**RHTO_06113 (Cysteine synthase) in Rhodotorula toruloides [M7XJQ5]**

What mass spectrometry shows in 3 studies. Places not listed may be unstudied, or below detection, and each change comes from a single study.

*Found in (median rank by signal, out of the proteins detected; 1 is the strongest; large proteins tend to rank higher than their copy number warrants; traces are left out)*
* cultured cells	#480 of 2800 (3 studies, 310 to 550)

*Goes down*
* Rhodotorula toruloides CBS 14 cells grown in batch bioreactor cultures under nitrogen limitation | xylose vs glucose as sole carbon source | 1.6× (n=3)
* Rhodotorula toruloides cells grown on xylose in batch bioreactors | 120 h stationary phase vs 48 h exponential phase | 2× (n=3)
* Rhodotorula toruloides cells grown on xylose in batch bioreactors | 168 h late stationary phase vs 48 h exponential phase | 2× (n=3)